ARL3 (ADP ribosylation factor like GTPase 3) in Chlorocebus sabaeus [A0A0D9QZC8]

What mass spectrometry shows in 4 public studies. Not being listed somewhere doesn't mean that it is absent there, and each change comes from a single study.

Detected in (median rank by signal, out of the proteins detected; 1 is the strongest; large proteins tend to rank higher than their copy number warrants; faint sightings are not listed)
* COS-7 cells — #930 of 7900 (1 study)
* Vero E6 cells — #1100 of 5100 (2 studies, 1000 to 1200)
* Vero E6 cells (Chlorocebus sabaeus with Severe acute respiratory syndrome coronavirus 2) — #1400 of 4400 (3 studies, 1300 to 2100)